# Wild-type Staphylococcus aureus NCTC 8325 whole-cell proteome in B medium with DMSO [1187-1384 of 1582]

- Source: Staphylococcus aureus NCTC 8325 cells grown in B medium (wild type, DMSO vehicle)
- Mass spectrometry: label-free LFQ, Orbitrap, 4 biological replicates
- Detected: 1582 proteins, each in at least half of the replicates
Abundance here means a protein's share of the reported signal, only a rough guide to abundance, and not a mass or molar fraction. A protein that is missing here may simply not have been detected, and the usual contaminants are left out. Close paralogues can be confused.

| rank | gene | description | abundance (ppm) |
| --- | --- | --- | --- |
| 1187 | SAOUHSC_01358 | AI-2E family transporter | 30 |
| 1188 | SAOUHSC_00454 | DNA polymerase III subunit delta' | 30 |
| 1189 | lacD | Tagatose 1,6-diphosphate aldolase | 30 |
| 1190 | SAOUHSC_00408 | Uncharacterized protein | 29 |
| 1191 | SAOUHSC_02898 | SDR family NAD(P)-dependent oxidoreductase | 29 |
| 1192 | SAOUHSC_00235 | PTS system glucose-specific EIIA component | 29 |
| 1193 | SAOUHSC_01470 | Uncharacterized protein | 29 |
| 1194 | SAOUHSC_02654 | Ferredoxin--NADP reductase | 29 |
| 1195 | SAOUHSC_00551 | DUF1806 family protein | 29 |
| 1196 | SAOUHSC_00034 | Persulfide-sensing transcriptional repressor CstR | 29 |
| 1197 | SAOUHSC_01399 | Uncharacterized hydrolase SAOUHSC_01399 | 29 |
| 1198 | SAOUHSC_00633 | Cation/H+ exchanger transmembrane domain-containing protein | 29 |
| 1199 | SAOUHSC_01802 | citrate synthase (unknown stereospecificity) | 29 |
| 1200 | SAOUHSC_00359 | phosphoglycerate mutase (2,3-diphosphoglycerate-dependent) | 29 |
| 1201 | SAOUHSC_02071 | Single-strand DNA-binding protein, putative | 28 |
| 1202 | SAOUHSC_02628 | Uncharacterized protein | 28 |
| 1203 | SAOUHSC_01890 | FAD-dependent urate hydroxylase HpyO/Asp monooxygenase CreE-like FAD/NAD(P)-binding domain-containing protein | 28 |
| 1204 | ureG | Urease accessory protein UreG | 28 |
| 1205 | SAOUHSC_00023 | Regulatory protein YycH-like domain-containing protein | 28 |
| 1206 | hisZ | ATP phosphoribosyltransferase regulatory subunit | 28 |
| 1207 | SAOUHSC_00035 | Rhodanese domain-containing protein | 28 |
| 1208 | SAOUHSC_03026 | DUF1129 family protein | 28 |
| 1209 | SAOUHSC_02540 | Molybdopterin synthase catalytic subunit | 28 |
| 1210 | SAOUHSC_02556 | Acyl-CoA dehydrogenase | 28 |
| 1211 | SAOUHSC_00705 | Cys-tRNA(Pro)/Cys-tRNA(Cys) deacylase | 27 |
| 1212 | trmR | tRNA 5-hydroxyuridine methyltransferase | 27 |
| 1213 | SAOUHSC_01649 | Rhomboid family protein | 27 |
| 1214 | tarJ' | Ribulose-5-phosphate reductase 2 | 27 |
| 1215 | SAOUHSC_02135 | Prephenate dehydratase | 27 |
| 1216 | SAOUHSC_01919 | DUF4352 domain-containing protein | 26 |
| 1217 | SAOUHSC_00754 | EMYY motif lipoprotein | 26 |
| 1218 | SAOUHSC_00278 | TIGR01741 family protein | 26 |
| 1219 | SAOUHSC_00122 | Capsular polysaccharide biosynthesis protein Cap5I, putative | 26 |
| 1220 | SAOUHSC_02751 | Carboxylic ester hydrolase | 26 |
| 1221 | SAOUHSC_00119 | Capsular polysaccharide synthesis enzyme Cap8F | 26 |
| 1222 | SAOUHSC_00554 | SIS domain protein | 26 |
| 1223 | SAOUHSC_00855 | Probable nitronate monooxygenase | 26 |
| 1224 | SAOUHSC_02308 | YdbS-like PH domain-containing protein | 26 |
| 1225 | SAOUHSC_02232 | Phi PVL orf 33-like protein | 26 |
| 1226 | SAOUHSC_02016 | Conserved hypothetical phage protein | 26 |
| 1227 | SAOUHSC_00760 | Uncharacterized membrane protein SAOUHSC_00760 | 26 |
| 1228 | SAOUHSC_00695 | CobW C-terminal domain-containing protein | 26 |
| 1229 | recG | ATP-dependent DNA helicase RecG | 26 |
| 1230 | SAOUHSC_00301 | BD-FAE-like domain-containing protein | 26 |
| 1231 | SAOUHSC_01922 | Uncharacterized protein | 26 |
| 1232 | lipL | Octanoyl-[GcvH]:protein N-octanoyltransferase | 26 |
| 1233 | SAOUHSC_00314 | HTH marR-type domain-containing protein | 26 |
| 1234 | SAOUHSC_01474 | CCA tRNA nucleotidyltransferase | 26 |
| 1235 | xerD | Tyrosine recombinase XerD | 25 |
| 1236 | SAOUHSC_00441 | N-acetyltransferase domain-containing protein | 25 |
| 1237 | SAOUHSC_01728 | Luciferase-like domain-containing protein | 25 |
| 1238 | SAOUHSC_03008 | Imidazole glycerol phosphate synthase subunit hisF | 25 |
| 1239 | SAOUHSC_00186 | Lipoprotein, putative | 25 |
| 1240 | SAOUHSC_01773 | Uroporphyrinogen-III synthase | 25 |
| 1241 | mnhA1 | Na(+)/H(+) antiporter subunit A1 | 25 |
| 1242 | sdcS | Sodium-dependent dicarboxylate transporter SdcS | 25 |
| 1243 | lytR | Transcriptional regulatory protein LytR | 25 |
| 1244 | SAOUHSC_01781 | Uncharacterized protein | 25 |
| 1245 | SAOUHSC_00784 | Tetratricopeptide repeat protein | 25 |
| 1246 | sasF | Surface protein F | 25 |
| 1247 | SAOUHSC_02955 | Histidine kinase | 25 |
| 1248 | isdE | High-affinity heme uptake system protein IsdE | 25 |
| 1249 | SAOUHSC_00370 | Uncharacterized protein | 24 |
| 1250 | SAOUHSC_02244 | Probable succinyl-diaminopimelate desuccinylase | 24 |
| 1251 | SAOUHSC_00320 | FMN-dependent NADPH-azoreductase | 24 |
| 1252 | SAOUHSC_01456 | PepSY domain-containing protein | 24 |
| 1253 | hutH | Histidine ammonia-lyase | 24 |
| 1254 | SAOUHSC_02099 | Sensor protein VraS | 24 |
| 1255 | copZ | Copper chaperone CopZ | 24 |
| 1256 | SAOUHSC_01665 | CBS domain protein | 24 |
| 1257 | SAOUHSC_00249 | ABC transporter domain-containing protein | 24 |
| 1258 | SAOUHSC_00024 | Metallo-beta-lactamase domain-containing protein | 23 |
| 1259 | cobB | NAD-dependent protein deacetylase | 23 |
| 1260 | SAOUHSC_02809 | Gluconate operon transcriptional repressor, putative | 23 |
| 1261 | nreB | Oxygen sensor histidine kinase NreB | 23 |
| 1262 | SAOUHSC_02876 | Aminotransferase | 23 |
| 1263 | SAOUHSC_01260 | CDP-diacylglycerol--glycerol-3-phosphate 3-phosphatidyltransferase | 23 |
| 1264 | SAOUHSC_00287 | Putative hemin import ATP-binding protein HrtA | 23 |
| 1265 | SAOUHSC_02374 | Peptidase M20 domain-containing protein 2 | 23 |
| 1266 | SAOUHSC_02474 | Uncharacterized protein | 22 |
| 1267 | SAOUHSC_02090 | Conserved hypothetical phage protein | 22 |
| 1268 | SAOUHSC_01686 | Heme chaperone HemW | 22 |
| 1269 | metN2 | Methionine import ATP-binding protein MetN 2 | 22 |
| 1270 | SAOUHSC_01978 | UPF0754 membrane protein SAOUHSC_01978 | 22 |
| 1271 | SAOUHSC_00827 | Histidine phosphatase family protein | 22 |
| 1272 | essE | Type VII secretion system protein EsaE | 22 |
| 1273 | ruvB | Holliday junction branch migration complex subunit RuvB | 22 |
| 1274 | rsgA | Putative ribosome biogenesis GTPase RsgA | 22 |
| 1275 | SAOUHSC_00317 | Glycerol-3-phosphate transporter | 22 |
| 1276 | SAOUHSC_01134 | DNA-binding protein | 22 |
| 1277 | SAOUHSC_01706 | Fido domain-containing protein | 21 |
| 1278 | SAOUHSC_01600 | HTH araC/xylS-type domain-containing protein | 21 |
| 1279 | SAOUHSC_01577 | Conserved hypothetical phage protein | 21 |
| 1280 | SAOUHSC_01443 | RNase H type-1 domain-containing protein | 21 |
| 1281 | SAOUHSC_01314 | Response regulator transcription factor | 21 |
| 1282 | SAOUHSC_00120 | UDP-N-acetylglucosamine 2-epimerase | 21 |
| 1283 | sbcD | Nuclease SbcCD subunit D | 21 |
| 1284 | SAOUHSC_01245 | Ribosomal protein eL8/eL30/eS12/Gadd45 domain-containing protein | 21 |
| 1285 | SAOUHSC_01864 | Metallo-beta-lactamase domain-containing protein | 21 |
| 1286 | SAOUHSC_02404 | DUF1542 domain-containing protein | 21 |
| 1287 | SAOUHSC_02003 | Putative multidrug export ATP-binding/permease protein SAOUHSC_02003 | 21 |
| 1288 | SAOUHSC_02546 | Molybdenum transport ATP-binding protein ModC, putative | 21 |
| 1289 | SAOUHSC_00407 | Cytosolic protein | 20 |
| 1290 | SAOUHSC_01931 | SMEK domain-containing protein | 20 |
| 1291 | SAOUHSC_02269 | Sucrose operon repressor, putative | 20 |
| 1292 | SAOUHSC_02319 | Rod shape-determining protein RodA | 20 |
| 1293 | purN | Phosphoribosylglycinamide formyltransferase | 20 |
| 1294 | sraP | Serine-rich adhesin for platelets | 20 |
| 1295 | mnhE1 | Na(+)/H(+) antiporter subunit E1 | 20 |
| 1296 | SAOUHSC_00342 | Chromosome partioning protein, ParB family, putative | 20 |
| 1297 | SAOUHSC_01332 | CAP domain-containing protein | 20 |
| 1298 | SAOUHSC_00858 | DUF72 domain-containing protein | 20 |
| 1299 | miaA | tRNA dimethylallyltransferase | 20 |
| 1300 | atpC | ATP synthase epsilon chain | 20 |
| 1301 | SAOUHSC_00061 | Oleate hydratase | 19 |
| 1302 | truA | tRNA pseudouridine synthase A | 19 |
| 1303 | SAOUHSC_01870 | Pseudouridine synthase | 19 |
| 1304 | dapB | 4-hydroxy-tetrahydrodipicolinate reductase | 19 |
| 1305 | hisH | Imidazole glycerol phosphate synthase subunit HisH | 19 |
| 1306 | SAOUHSC_00308 | Lipoate--protein ligase | 19 |
| 1307 | SAOUHSC_02322 | Copper-sensing transcriptional repressor CsoR | 19 |
| 1308 | hisA | 1-(5-phosphoribosyl)-5-[(5-phosphoribosylamino)methylideneamino] imidazole-4-carboxamide isomerase | 19 |
| 1309 | SAOUHSC_01593 | NUDIX domain protein | 19 |
| 1310 | SAOUHSC_02896 | DUF2316 family protein | 19 |
| 1311 | SAOUHSC_00678 | DUF402 domain-containing protein | 19 |
| 1312 | SAOUHSC_01796 | Formamidopyrimidine-DNA glycosylase | 19 |
| 1313 | SAOUHSC_00036 | Rhodanese domain-containing protein | 19 |
| 1314 | recR | Recombination protein RecR | 19 |
| 1315 | SAOUHSC_01948 | ABC transporter domain protein | 19 |
| 1316 | recF | DNA replication and repair protein RecF | 19 |
| 1317 | SAOUHSC_02826 | HTH marR-type domain-containing protein | 19 |
| 1318 | SAOUHSC_02309 | YdbS-like PH domain-containing protein | 18 |
| 1319 | SAOUHSC_00723 | Chorismate-utilising enzyme C-terminal domain-containing protein | 18 |
| 1320 | SAOUHSC_02584 | Inositol monophosphatase family protein | 18 |
| 1321 | SAOUHSC_02920 | 2-dehydropantoate 2-reductase | 18 |
| 1322 | SAOUHSC_01899 | Staphylococcal protein | 18 |
| 1323 | SAOUHSC_00946 | RCK C-terminal domain-containing protein | 18 |
| 1324 | SAOUHSC_02001 | Aromatic acid exporter family protein | 18 |
| 1325 | SAOUHSC_01062 | UPF0358 protein SAOUHSC_01062 | 18 |
| 1326 | SAOUHSC_02806 | Gluconate permease, putative | 18 |
| 1327 | SAOUHSC_00330 | DUF1398 domain-containing protein | 18 |
| 1328 | SAOUHSC_02080 | Bacteriophage L54a, antirepressor, putative | 18 |
| 1329 | rnmV | Ribonuclease M5 | 18 |
| 1330 | SAOUHSC_02373 | L-aspartate--L-methionine ligase | 18 |
| 1331 | SAOUHSC_00209 | PTS system, glucose-specific IIBC component, putative | 17 |
| 1332 | rnhB | Ribonuclease HII | 17 |
| 1333 | SAOUHSC_00237 | Methyltransferase domain-containing protein | 17 |
| 1334 | SAOUHSC_02397 | ABC transporter, ATP-binding protein, putative | 17 |
| 1335 | SAOUHSC_02991 | Flavin reductase like domain-containing protein | 17 |
| 1336 | SAOUHSC_00456 | Initiation-control protein YabA | 17 |
| 1337 | SAOUHSC_01799 | Histidine kinase | 17 |
| 1338 | SAOUHSC_02677 | GAF domain-containing protein | 17 |
| 1339 | SAOUHSC_00730 | DNA helicase RecQ | 17 |
| 1340 | hisC | Histidinol-phosphate aminotransferase | 17 |
| 1341 | SAOUHSC_00692 | ABC transporter ATP-binding protein/permease | 17 |
| 1342 | ftsL | Cell division protein FtsL | 17 |
| 1343 | SAOUHSC_02949 | Glutathione peroxidase | 17 |
| 1344 | SAOUHSC_01047 | Spermidine/putrescine ABC transporter, permease protein, putative | 17 |
| 1345 | SAOUHSC_01376 | SWIM-type domain-containing protein | 16 |
| 1346 | SAOUHSC_02089 | Integrase, phage family, putative | 16 |
| 1347 | arsC | Arsenate reductase | 16 |
| 1348 | SAOUHSC_00115 | non-specific protein-tyrosine kinase | 16 |
| 1349 | SAOUHSC_02682 | uroporphyrinogen-III C-methyltransferase | 16 |
| 1350 | SAOUHSC_00190 | GP-PDE domain-containing protein | 16 |
| 1351 | SAOUHSC_01871 | Polysaccharide biosynthesis protein, putative | 16 |
| 1352 | SAOUHSC_01137 | Noncanonical pyrimidine nucleotidase, YjjG family | 16 |
| 1353 | SAOUHSC_01830 | GP-PDE domain-containing protein | 16 |
| 1354 | lytS | Sensor histidine kinase/phosphatase LytS | 15 |
| 1355 | gtf2 | Glycosyltransferase stabilizing protein Gtf2 | 15 |
| 1356 | SAOUHSC_00414 | Na+-translocating membrane potential-generating system MpsC domain-containing protein | 15 |
| 1357 | menE | 2-succinylbenzoate--CoA ligase | 15 |
| 1358 | SAOUHSC_00107 | Bifunctional metallophosphatase/5'-nucleotidase | 15 |
| 1359 | tarB | Teichoic acid glycerol-phosphate primase | 15 |
| 1360 | SAOUHSC_01412 | VWFA domain-containing protein | 15 |
| 1361 | SAOUHSC_02545 | THIF-type NAD/FAD binding fold domain-containing protein | 15 |
| 1362 | scpA | Segregation and condensation protein A | 15 |
| 1363 | SAOUHSC_02907 | TIGR04197 family type VII secretion effector | 15 |
| 1364 | ureE | Urease accessory protein UreE | 15 |
| 1365 | SAOUHSC_02629 | Quinolone resistance protein NorB | 15 |
| 1366 | SAOUHSC_02954 | Putative hemin import ATP-binding protein HrtA | 15 |
| 1367 | nadD | Probable nicotinate-nucleotide adenylyltransferase | 14 |
| 1368 | SAOUHSC_02248 | N-acetyltransferase domain-containing protein | 14 |
| 1369 | thiE | Thiamine-phosphate synthase | 14 |
| 1370 | SAOUHSC_00690 | Uncharacterized protein | 14 |
| 1371 | lipA | Lipase 1 | 14 |
| 1372 | SAOUHSC_01069 | SCP-like extracellular protein | 14 |
| 1373 | SAOUHSC_00661 | Alpha/beta hydrolase fold-3 domain-containing protein | 14 |
| 1374 | SAOUHSC_01160 | VOC domain-containing protein | 14 |
| 1375 | SAOUHSC_02945 | precorrin-2 dehydrogenase | 14 |
| 1376 | SAOUHSC_01918 | Excalibur calcium-binding domain-containing protein | 14 |
| 1377 | SAOUHSC_02147 | DUF4097 domain-containing protein | 14 |
| 1378 | SAOUHSC_00565 | YwdI family protein | 14 |
| 1379 | hisD | Histidinol dehydrogenase | 14 |
| 1380 | SAOUHSC_01152 | Laccase domain protein | 14 |
| 1381 | SAOUHSC_00659 | Uncharacterized protein | 14 |
| 1382 | SAOUHSC_02855 | LysM domain protein | 14 |
| 1383 | uvrC | UvrABC system protein C | 14 |
| 1384 | SAOUHSC_02698 | Amino acid ABC transproter, permease protein, putative | 14 |